## Mus musculus Ptk2 (Focal adhesion kinase 1) [P34152]

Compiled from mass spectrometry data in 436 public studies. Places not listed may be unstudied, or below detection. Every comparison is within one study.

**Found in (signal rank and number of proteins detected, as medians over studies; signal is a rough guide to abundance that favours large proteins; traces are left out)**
- MH22a cells  #300 of 6300 (1 study)
- glomeruli  #620 of 9700 (1 study)
- liver endothelial cells  #420 of 4100 (1 study)
- kidney glomerulus  #820 of 8800 (1 study)
- glomerular endothelial cells  #630 of 4000 (1 study)
- spermatocytes  #840 of 7000 (1 study)
- liver sinusoidal endothelial cells  #840 of 6500 (1 study)
- cerebral microvessels  #540 of 2300 (1 study)
- prefrontal cortex  #880 of 5600 (4 studies, 710 to 1300)
- thalamus  #1100 of 8800 (1 study)
- mesangial cells  #730 of 3500 (1 study)
- B16-F10 cells  #1100 of 7400 (1 study)
- embryo head  #1100 of 7400 (1 study)
- bEnd.3 cells  #970 of 5300 (2 studies, 960 to 980)
- ML-1 cells  #1100 of 7000 (1 study)
- quadriceps muscle  #1100 of 4000 (1 study)
- neocortex  #1300 of 5100 (1 study)
- E0771 cells  #1400 of 6000 (1 study)
- forebrain  #1600 of 7600 (1 study)
- somites  #1600 of 7500 (1 study)
- spermatogonia  #1500 of 5900 (2 studies, 1200 to 1700)
- podocytes  #1400 of 5500 (2 studies)
- nucleus pulposus  #1200 of 4300 (1 study)
- anterior presomitic mesoderm  #1600 of 7500 (1 study)
- cerebral cortex  #1400 of 5000 (13 studies, middle half 1200 to 1400)
- lung  #1500 of 5700 (18 studies, middle half 1200 to 1900)
- head  #1500 of 5800 (1 study)
- cortical neurons (Mus musculus with West Nile virus)  #1400 of 4800 (1 study)
- LLC cells  #1500 of 5500 (1 study)
- frontal cortex  #1500 of 5400 (2 studies, 1100 to 1900)
- hippocampal neurons  #1700 of 7300 (2 studies, 1400 to 2000)
- primary neurons  #2000 of 9200 (1 study)
- embryonic cerebral cortex  #1700 of 6200 (2 studies)
- brain  #1600 of 5200 (38 studies, middle half 1400 to 2100)
- lung fibroblasts  #1900 of 7100 (1 study)
- colon epithelial cells  #1900 of 6800 (3 studies, 1700 to 2100)
- corpus callosum  #1600 of 5100 (2 studies, 1100 to 2200)
- embryo  #1700 of 5700 (1 study)
- spinal cord stem cell cultures  #1600 of 4900 (1 study)
- fibroblasts  #1800 of 6400 (2 studies, 1700 to 2000)
- brain endothelial cells  #1600 of 4900 (4 studies, 1500 to 2200)
- dentate gyrus  #1600 of 4700 (1 study)
- posterior presomitic mesoderm  #2000 of 7400 (1 study)
- striatum  #1800 of 5700 (7 studies, 1300 to 2300)
- cortical neurons  #1800 of 5800 (6 studies, 850 to 3100)
- bone marrow-derived macrophages  #1900 of 6500 (3 studies, 1200 to 2600)
- intestine  #2100 of 7600 (3 studies, 2000 to 3500)
- retinal progenitor cells  #1700 of 4700 (1 study)
- pancreatic cancer cells  #2000 of 7100 (1 study)
- NIH-3T3 cells  #1700 of 4900 (7 studies, 1600 to 2600)
- cortex  #1800 of 5400 (2 studies, 1500 to 2100)
- dentate gyrus granule cell layer  #1500 of 3700 (1 study)
- cortical astrocytes  #2000 of 6500 (1 study)
- glomerulus  #1600 of 4200 (5 studies, 1300 to 2000)
- B16 cells  #1900 of 5600 (1 study)
- subcutaneous adipose tissue  #2400 of 8700 (1 study)
- mammary tumor cells  #1300 of 2700 (1 study)
- hippocampal CA pyramidal cell layer  #1600 of 3800 (1 study)
- iKras PDAC cells  #1900 of 5100 (1 study)
- thoracic aorta  #2300 of 7900 (1 study)
- lung tumor  #1900 of 5000 (2 studies, 1400 to 2300)
- nucleus accumbens  #1900 of 5400 (1 study)
- MutuDC cells  #2100 of 6400 (1 study)
- spinal cord neural stem cells  #1900 of 5400 (1 study)
- embryonic fibroblasts  #2200 of 6400 (18 studies, middle half 1800 to 2800)
- hippocampus  #1900 of 4700 (30 studies, middle half 1400 to 2100)
- NSC-34 cells  #2200 of 6300 (1 study)
- kidney  #2200 of 5800 (16 studies, middle half 2000 to 2400)
- pericytes  #2000 of 5000 (1 study)
- visceral adipose tissue  #2700 of 8700 (1 study)
- midbrain  #2100 of 5100 (1 study)
- large intestine  #2500 of 7300 (1 study)
- abscess interface (Mus musculus with Staphylococcus aureus)  #1400 of 2200 (1 study)
- pancreatic epithelial cells  #2100 of 5400 (1 study)
- lung adenocarcinoma cells  #2200 of 5500 (1 study)
- muscle stem cells  #2300 of 5900 (2 studies, 1900 to 2700)
- hepatocytes  #2500 of 6600 (3 studies, 1800 to 4200)
- Paneth cells (Mus musculus with Salmonella enterica)  #2100 of 4600 (1 study)
- stomach  #2700 of 7700 (3 studies, 2500 to 3500)
- cardiac outflow tract  #2400 of 6200 (1 study)
- Paneth cells  #2100 of 4600 (1 study)
- motor cortex  #1400 of 2100 (1 study)
- Neuro-2a cells  #2600 of 7200 (2 studies, 2300 to 3000)
- AML12 cells  #2000 of 4100 (3 studies, 1800 to 2400)
- cultured hippocampal neurons  #2100 of 4400 (1 study)
- skin fibroblasts  #2300 of 5400 (1 study)
- neural stem cells  #2000 of 4000 (3 studies, 1600 to 2000)
- astrocytes  #2600 of 6800 (2 studies, 2300 to 2800)
- skeletal muscle  #2700 of 7500 (2 studies, 2300 to 3200)
- C2C12 cells  #2500 of 6100 (2 studies, 2400 to 2500)
- colon (Mus musculus with Citrobacter rodentium)  #2200 of 4700 (1 study)
- hypothalamus  #2500 of 6000 (5 studies, 2100 to 3600)
- jejunum  #2800 of 7600 (2 studies, 2700 to 3000)
- gonadal adipose tissue  #2600 of 6400 (1 study)
- KPK cells  #2000 of 3700 (1 study)
- primary myoblasts  #2600 of 6000 (1 study)
- muscle  #2000 of 3500 (1 study)
- neural progenitor cells  #2300 of 4600 (2 studies, 1500 to 3100)
- hepatoma cells  #3100 of 8600 (1 study)
- dorsal root ganglion  #3000 of 7900 (3 studies, 1300 to 4600)
- brown adipose tissue  #2400 of 5300 (6 studies, 1800 to 3100)
- medial prefrontal cortex  #1700 of 2400 (1 study)
- aorta  #2300 of 4400 (3 studies, 2000 to 2300)
- mini-oocytes  #2700 of 6000 (1 study)
- N9 microglia  #2800 of 6300 (1 study)
- heart  #2400 of 4800 (13 studies, middle half 1900 to 2600)
- CLU177 cells  #2200 of 4100 (1 study)
- liver  #2600 of 5600 (56 studies, middle half 1900 to 3300)
- cerebellum  #2600 of 5700 (8 studies, middle half 2200 to 3200)
- Y1 cells  #2100 of 3400 (1 study)
- Hepa 1-6 cells  #2800 of 6100 (2 studies)
- colon  #3100 of 7500 (5 studies, 1500 to 4100)
- KP-1 cells  #2200 of 3600 (1 study)
- cancer-associated fibroblasts  #2700 of 5500 (1 study)
- small intestine  #2800 of 6000 (2 studies, 2100 to 3500)
- sciatic nerve  #3000 of 6700 (4 studies, 2100 to 3400)
- pluripotent stem cells  #3000 of 7000 (1 study)
- spleen  #3200 of 7500 (9 studies, middle half 2600 to 3400)
- embryonic stem cells  #2700 of 5300 (20 studies, middle half 2400 to 3100)
- round spermatids  #2900 of 6100 (2 studies, 2500 to 3400)
- full-grown oocytes  #2400 of 4200 (1 study)
- testis  #3000 of 6600 (6 studies, 2000 to 5500)
- neuroblastoma tumor  #3400 of 8200 (2 studies, 2700 to 4000)
- epididymal white adipose tissue  #2900 of 6200 (3 studies, 2800 to 3600)
- gastruloids  #2700 of 5000 (1 study)
- tenocytes  #2900 of 6200 (1 study)
- pancreatic islets  #3200 of 7200 (4 studies, 3000 to 4000)
- ovary  #3100 of 6900 (2 studies, 2900 to 3300)
- olfactory bulb  #2300 of 3600 (3 studies, 1700 to 2400)
- heart left ventricle  #2700 of 5000 (3 studies, 1700 to 2700)
- small cell lung cancer cells  #2900 of 5700 (1 study)
- retina  #3100 of 6700 (4 studies, 2300 to 4500)
- NCU10K cells  #2300 of 3600 (1 study)
- alveolar type 2 cells  #2400 of 3700 (1 study)
- submandibular gland  #2400 of 3900 (1 study)
- colon epithelium (Mus musculus with Citrobacter rodentium)  #3100 of 6300 (1 study)
- subcutaneous white adipose tissue  #3000 of 6100 (3 studies, 2600 to 4400)
- cortical cultures  #2500 of 4200 (1 study)
- RAW264.7 cells  #2800 of 5100 (4 studies, 1100 to 3000)
- cardiomyocytes  #3000 of 5800 (2 studies, 2500 to 3500)
- tendon  #2400 of 3600 (1 study)
- kidney medullary cells  #2600 of 4200 (1 study)
- cortico-hippocampal neurons  #2500 of 3800 (1 study)
- sublingual gland  #2500 of 3900 (1 study)
- splenic red pulp macrophages  #3300 of 6400 (1 study)
- calvarial osteoblasts  #2900 of 4800 (1 study)
- microglia  #3600 of 7400 (2 studies, 1800 to 5300)
- forebrain excitatory neurons  #2800 of 4700 (1 study)
- LM3 cells  #3200 of 5800 (1 study)
- IMG microglial cells  #3700 of 7700 (2 studies, 2900 to 4500)
- pancreas  #3500 of 7000 (3 studies, 1700 to 4300)
- fetal liver HSPCs  #2600 of 3800 (1 study)
- mIMCD-3 cells  #3000 of 5100 (2 studies, 2700 to 3300)
- right atrium  #3200 of 5500 (2 studies, 2600 to 3700)
- left atrium  #3100 of 5300 (2 studies, 2700 to 3600)
- kidney tubules  #3400 of 6100 (2 studies, 3200 to 3600)
- left ventricle  #3000 of 4900 (4 studies, 2500 to 3400)
- right ventricle  #3100 of 4900 (3 studies, 2500 to 3200)
- C2C12 myotubes  #3300 of 5400 (2 studies, 2200 to 4300)
- cortical cultures (Mus musculus with Human alphaherpesvirus 1)  #2800 of 4100 (1 study)
- gonadal white adipocytes  #3900 of 7600 (1 study)
- adipose tissue  #3700 of 6500 (1 study)
- soleus muscle  #3200 of 4900 (2 studies, 2900 to 3400)
- immortalized bone marrow-derived macrophages  #3200 of 4800 (2 studies, 3000 to 3400)
- BV-2 cells  #3900 of 7100 (2 studies, 2700 to 5100)
- CGR8 cells  #3600 of 6000 (1 study)
- peritoneal macrophages  #3800 of 6800 (1 study)
- MEF cells  #3300 of 5100 (1 study)
- paw skin  #3900 of 6900 (2 studies, 3800 to 4000)
- intestinal epithelial cells  #4100 of 7300 (1 study)
- femur  #3800 of 6200 (1 study)
- activated B cells  #4300 of 7800 (2 studies, 3500 to 5000)
- diaphragm  #3800 of 6100 (1 study)
- CD8+ T cells  #4300 of 7700 (3 studies, 2100 to 4700)
- distal colon  #4000 of 6000 (1 study)
- J774A.1 cells  #4100 of 5900 (1 study)
- proximal colon  #4100 of 5900 (1 study)
- ileum  #4200 of 6100 (1 study)
- bone marrow  #5000 of 7600 (2 studies, 3900 to 6100)
- MIN6 cells  #5400 of 8300 (1 study)
- mammary xenograft tumor (Homo sapiens with Mus musculus)  #5500 of 8100 (1 study)

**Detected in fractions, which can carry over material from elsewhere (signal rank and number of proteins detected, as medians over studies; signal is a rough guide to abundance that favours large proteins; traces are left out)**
- brain endothelial cells, extracellular vesicles  #140 of 4900 (1 study)
- mast cells, secretome  #93 of 340 (1 study)
- liver, extracellular matrix  #280 of 2800 (1 study)
- embryonic fibroblasts, culture medium  #180 of 820 (1 study)
- small intestinal epithelial cells, cytosol  #760 of 4900 (1 study)
- cerebral cortex, synaptoneurosomes  #1200 of 8600 (1 study)
- lung, nuclear extract  #1200 of 7400 (1 study)
- dermal microvascular endothelial cells, extracellular vesicles  #910 of 3300 (1 study)
- hippocampus, synaptosomes  #1300 of 5000 (1 study)
- cerebral cortex, cytosol  #1600 of 8200 (1 study)
- hippocampus, cytosol  #1700 of 7800 (1 study)
- bone marrow, cytoplasm  #1700 of 7300 (1 study)
- striatum, synaptosomes  #1800 of 7800 (1 study)
- heart left ventricle, soluble fraction  #1600 of 5500 (1 study)
- cerebral cortex, synaptosomes  #1900 of 8100 (1 study)
- kidney, nuclear extract  #1900 of 7200 (1 study)
- small intestinal epithelial cells, membranes  #1800 of 6400 (1 study)
- C2C12 cells, cytoplasm  #2000 of 6900 (1 study)
- embryonic stem cells, chromatin  #2300 of 7900 (1 study)

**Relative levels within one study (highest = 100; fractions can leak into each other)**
- glomerular endothelial cells 100, mesangial cells 82, podocytes 30
- brain 100, kidney 72, liver 57
- lung 100, brain 74, kidney 51, small intestine 49, down to heart 21
- dorsal root ganglion 100, dorsal spinal cord 83, sciatic nerve 27, paw skin 19
- fractions of neural stem cells: whole 100, cytosol 93, nucleus 45
- frontal cortex 100, hippocampus 81, olfactory bulb 72, striatum 69, down to cerebellum 37
- fractions of 4T1 cells: small extracellular vesicles 100, large extracellular vesicles 81, blebbisomes 63, 2800 g pellet 62, down to motile vesicles 32

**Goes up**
- Lactobacillus reuteri lysate vs untreated, day 8 of differentiation, in 3T3-L1 adipocytes differentiated in culture: 1.9x (n=4)
- MYCi361 vs untreated, both activated, in primary B cells from mouse lymph nodes: 1.5x (n=3)
- CPT1 inhibitor vs none, both under mTOR inhibitor for 5 days, in single pre-implantation mouse embryos: 1.6x (n=4)
- C. rodentium-attached vs non-attached cells, wild-type infection at 6 dpi, in EpCAM+ colonic epithelial cells sorted from distal colon of C57BL/6 mice: 1.5x (n=3)
- Beng50 vs untreated, wild-type cells, in cultured mouse cells with wild-type ZNG1: 1.6x (n=4)
- serum/LIF steady state vs 2iL ground state, in mouse E14Tg2a embryonic stem cells: 1.5x (n=3)
- 2iL to serum/LIF for 7 days vs 2iL, in mouse E14Tg2a embryonic stem cells: 1.6x (n=3)
- unilateral ureteral obstruction vs sham operation, in kidney of adult mice: 2.1x (n=5)
- hepatocyte-specific Atg7 knockout vs control, in cytoplasmic fraction of livers from 3-month-old C57BL/6 mice: 2.6x
- round spermatids vs late diplotene spermatocytes, in sorted male germ cells from mouse testis: 1.6x (n=3)
- smooth muscle-specific LRP1 knockout vs wild type, in superior mesenteric artery of 14-week-old mice: quantified only in LRP1 knockout (n=4)
- Mov10l1 conditional knockout vs littermate control, in testes of adult mice: 1.8x (n=5)

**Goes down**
- LPS and IL-4 (24 h) vs naive, in CD19+ B cells sorted from lymph nodes of adult C57BL/6 mice: 1.6x (n=3)
- anti-CD40 (40 h) vs naive, in B cells purified from lymph nodes of adult C57BL/6 mice: 1.7x (n=3)
- anti-IgM (40 h) vs naive, in B cells purified from lymph nodes of adult C57BL/6 mice: 4.1x (n=3)
- anti-IgM + anti-CD40 (40 h) vs naive, in B cells purified from lymph nodes of adult C57BL/6 mice: 4.2x (n=3)
- anti-IgM + anti-CD40 + IL-4 (40 h) vs naive, in B cells purified from lymph nodes of adult C57BL/6 mice: 2.7x (n=3)
- anti-IgM + IL-4 (40 h) vs naive, in B cells purified from lymph nodes of adult C57BL/6 mice: 1.6x (n=3)
- CD3/CD28 stimulation for 48 h vs not stimulated, Foxk1 knockout, in CD8+ T cells from wild-type mice: 1.6x (n=4)
- CYLD-deficient vs wild-type, day 4 of reprogramming, in mouse embryonic fibroblasts and early iPSC colonies during reprogramming with Yamanaka factors: 1.6x (n=3)
- 2i + LIF medium vs serum + LIF medium, in 46C mouse embryonic stem cells: 1.5x (n=2)
- bleomycin vs saline, in Vcan heterozygous mice, in lung tissue of mice: 2.2x (n=3)
- osmotic stress (sucrose 450 mosm/L, 24 h) vs control medium, both mock transfected, in mouse embryonic fibroblast (MEF) cells: 1.8x (n=5)
- osmotic stress (sucrose 450 mosm/L, 24 h) vs control medium, both Bpgm knockdown, in mouse embryonic fibroblast (MEF) cells: 1.9x (n=5)
- Ndufs4 knockout vs non-targeting control, in allograft tumors of mouse melanoma cells grown in C57BL/6 mice: 1.3x (n=4)
- tirapazamine-resistant subline (kept in 5 µM tirapazamine) vs parental line, in mouse MH22a hepatoma cells: 1.4x (n=3)
- valinomycin vs vehicle, in mouse NIH-3T3 fibroblasts: quantified only in DMSO control (n=3)
- early pachytene vs zygotene spermatocytes, in sorted male germ cells from mouse testis: 1.7x (n=3)

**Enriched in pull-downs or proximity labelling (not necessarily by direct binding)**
- Myc-BirA*-TRIM9 deltaRING pull-down vs Myc-BirA* alone, in streptavidin pull-downs of biotinylated proteins from cultured mouse embryonic cortical neurons: 2.4x (n=2)
- Myc-BirA*-TRIM67 deltaRING pull-down vs Myc-BirA* alone, in streptavidin pull-downs of biotinylated proteins from cultured mouse embryonic cortical neurons: 2.4x (n=2)
- BirA*-FAK proximity labelling vs BirA* control, in streptavidin pull-downs of biotinylated proteins from mouse im-PSC-C2 pancreatic fibroblasts: quantified only in FAK bait (n=3)
- BirA*-GIT1 proximity labelling vs BirA* alone, in streptavidin pull-downs of biotinylated proteins from mouse im-PSC-C2 pancreatic fibroblasts: quantified only in GIT1 bait (n=3)
- BirA*-ILK proximity labelling vs BirA* control, in streptavidin pull-downs of biotinylated proteins from mouse im-PSC-C2 pancreatic fibroblasts: quantified only in ILK bait (n=3)
- BirA*-LPP proximity labelling vs BirA* alone, in streptavidin pull-downs of biotinylated proteins from mouse im-PSC-C2 pancreatic fibroblasts: quantified only in LPP bait (n=3); this study has 5 more such comparisons
- Hic-5-BirA* pull-down vs BirA* empty vector pull-down, in streptavidin pull-downs of nuclear fractions from mouse squamous cell carcinoma cells expressing FAK: quantified only in Hic-5-BirA* (n=3)

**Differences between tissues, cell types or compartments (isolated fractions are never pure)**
- MoVes vs small EVs, in extracellular vesicles from mouse 4T1 breast cancer cells: 2.7x lower (n=3)
- MoVes vs large EVs, in extracellular vesicles from mouse 4T1 breast cancer cells: 2.7x lower (n=3)
- cerebellum vs frontal cortex, in Mus musculus: 2.8x lower (n=8)
- BFP-positive vs reporter-negative cells, in FACS-sorted cells from mouse embryonic stem cell-derived gastruloids: 1.5x lower (n=3)
- kidney vs brain, in Mus musculus: 1.3x lower (n=2)
- kidney vs brain, in Mus musculus: 1.4x lower (n=2)
- kidney vs liver, ZT7, in Mus musculus nuclear extract: 1.6x higher (n=3)
- liver vs brain, in Mus musculus: 1.8x lower (n=2)
- lung vs liver, ZT7, in Mus musculus nuclear extract: 2.6x higher (n=3)
- lung vs liver, ZT10, in Mus musculus nuclear extract: 4.4x higher (n=3)
- nucleus vs whole cell input, in mouse neural stem cells: 2.1x lower (n=4)
- nucleus vs cytosol, in mouse neural stem cells: 2.1x lower (n=4)
- podocytes vs endothelial cells, in Mus musculus: 3.2x lower (n=5)

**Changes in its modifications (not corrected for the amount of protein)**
- S463 phosphorylation (Q05397): 4OHT induction of cRAF-ErT2 (2 h) vs non-induced, both with DMSO, in Erk1-knockout, Erk2-null mouse embryonic stem cells expressing analogue-sensitive Erk2 Q103A and inducible cRAF-ErT2: 1.6x lower (n=3)
- S840 phosphorylation (P34152): TrkC D240A;D242A knock-in vs wild type, in cortex of 4-6 week-old mice: 1.4x lower (n=4)
- S840 phosphorylation (Q05397): 1-NM-PP1 vs DMSO pretreatment, both with 4OHT induction, in Erk1-knockout, Erk2-null mouse embryonic stem cells expressing analogue-sensitive Erk2 Q103A and inducible cRAF-ErT2: 1.5x higher (n=3)
- S840 phosphorylation (P34152): Fgfr2 lacking exon 18 vs full-length Fgfr2, in mouse NMuMG mammary epithelial cells stably expressing the indicated construct: 1.6x lower (n=4)
- S840 phosphorylation (P34152): Fgfr2 lacking exon 18 fused to Bicc1 vs full-length Fgfr2 fused to Bicc1, in mouse NMuMG mammary epithelial cells stably expressing the indicated construct: 2.2x lower (n=3)
- S843 phosphorylation (P34152): p38a deletion (4-hydroxytamoxifen) vs ethanol vehicle, in mouse mammary tumour cells with a conditional p38a (Mapk14) allele, SILAC-labelled cultures, phosphopeptide-enriched: 1.6x higher (n=7)
- S850 phosphorylation (P34152): chronic insulin vs untreated, both insulin-stimulated, in mouse 3T3-L1 adipocytes differentiated in culture: 1.6x lower (n=4)
- S850 phosphorylation (P34152): antimycin A vs untreated, both insulin-stimulated, in mouse 3T3-L1 adipocytes differentiated in culture: 2.2x lower (n=4)
- S910 phosphorylation (P34152): insulin (100 nM, 10 min) vs no insulin, in dexamethasone-treated cells, in mouse 3T3-L1 adipocytes differentiated in culture: 1.8x higher (n=4)
- S910 phosphorylation (P34152): insulin (100 nM, 10 min) vs no insulin, in MPQ-treated cells, in mouse 3T3-L1 adipocytes differentiated in culture: 1.8x higher (n=4)
- S910 phosphorylation (P34152): antimycin A vs untreated, both insulin-stimulated, in mouse 3T3-L1 adipocytes differentiated in culture: 1.8x lower (n=4)
- S910 phosphorylation (P34152): dexamethasone vs untreated, both unstimulated, in mouse 3T3-L1 adipocytes differentiated in culture: 1.7x lower (n=4)
- S910 phosphorylation (P34152): antimycin A vs untreated, both unstimulated, in mouse 3T3-L1 adipocytes differentiated in culture: 1.8x lower (n=4)
- S910 phosphorylation (Q05397): 4OHT induction of cRAF-ErT2 (2 h) vs non-induced, both with DMSO, in Erk1-knockout, Erk2-null mouse embryonic stem cells expressing analogue-sensitive Erk2 Q103A and inducible cRAF-ErT2: 1.9x higher (n=3)
- S910 phosphorylation (Q05397): 1-NM-PP1 vs DMSO pretreatment, both with 4OHT induction, in Erk1-knockout, Erk2-null mouse embryonic stem cells expressing analogue-sensitive Erk2 Q103A and inducible cRAF-ErT2: 1.5x lower (n=3)
- S910 phosphorylation (P34152): full-length Fgfr2 overexpression vs GFP, in mouse NMuMG mammary epithelial cells stably expressing the indicated construct: 1.9x higher (n=4)
- S910 phosphorylation (P34152): Fgfr2 lacking exon 18 overexpression vs GFP, in mouse NMuMG mammary epithelial cells stably expressing the indicated construct: 3.9x higher (n=4)
- S910 phosphorylation (P34152): Fgfr2 lacking exon 18 vs full-length Fgfr2, in mouse NMuMG mammary epithelial cells stably expressing the indicated construct: 2.1x higher (n=4)
- S910 phosphorylation (P34152): Fgfr2 lacking exon 18 fused to Bicc1 vs full-length Fgfr2 fused to Bicc1, in mouse NMuMG mammary epithelial cells stably expressing the indicated construct: 1.9x higher (n=3)
- T13 phosphorylation (P34152): etoposide (0.5 µM, 4 h) vs untreated, in mouse embryonic stem cells grown in SILAC medium: 4.6x lower (n=2)
- T678 phosphorylation (P34152): pilocarpine-induced status epilepticus vs mock treatment, both 24 h after, diazepam given to both, in hippocampus of adult male C57BL/6N mice: 1.4x higher (n=4)
- Y194 phosphotyrosine (P34152): Fgfr2 lacking exon 18 vs full-length Fgfr2, in mouse NMuMG mammary epithelial cells stably expressing the indicated construct: 6.5x lower (n=3)
- Y397 phosphorylation (P34152): Fgfr2 lacking exon 18 fused to Bicc1 vs full-length Fgfr2 fused to Bicc1, in mouse NMuMG mammary epithelial cells stably expressing the indicated construct: 2.2x lower (n=3)
- Y576 phosphorylation (P34152): HBSS starvation (1 h) vs fed DMEM, in ULK1-re-expressing cells, in ULK1/ULK2 double knockout mouse embryonic fibroblasts: 1.7x lower (n=5)
- Y576 phosphorylation (P34152): 450 mOsm/l medium vs 350 mOsm/l control, both at 37 °C, in quiescent primary lung fibroblasts from mice, grown to confluence in culture: 1.3x higher (n=2)
- Y576 phosphorylation (P34152): Fgfr2 lacking exon 18 overexpression vs GFP, in mouse NMuMG mammary epithelial cells stably expressing the indicated construct: 1.8x lower (n=4)
- Y576 phosphorylation (P34152): Fgfr2 lacking exon 18 vs full-length Fgfr2, in mouse NMuMG mammary epithelial cells stably expressing the indicated construct: 2x lower (n=4)
- Y576 phosphorylation (P34152): Fgfr2 lacking exon 18 fused to Bicc1 vs full-length Fgfr2 fused to Bicc1, in mouse NMuMG mammary epithelial cells stably expressing the indicated construct: 1.8x lower (n=3)
- Y577 phosphotyrosine (P34152): Fgfr2 lacking exon 18 vs full-length Fgfr2, in mouse NMuMG mammary epithelial cells stably expressing the indicated construct: 6.3x lower (n=3)
- Y861 phosphorylation (P34152): 450 mOsm/l medium vs 350 mOsm/l control, both at 37 °C, in quiescent primary lung fibroblasts from mice, grown to confluence in culture: 1.5x higher (n=2)
- Y861 phosphotyrosine (P34152): Fgfr2 lacking exon 18 vs full-length Fgfr2, in mouse NMuMG mammary epithelial cells stably expressing the indicated construct: 4.1x lower (n=3)
- Y925 phosphorylation (P34152): partial hepatectomy vs control, in liver of mice: 1.7x lower (n=7)
- Y925 phosphotyrosine (P34152): Fgfr2 lacking exon 18 vs full-length Fgfr2, in mouse NMuMG mammary epithelial cells stably expressing the indicated construct: 2.2x lower (n=3)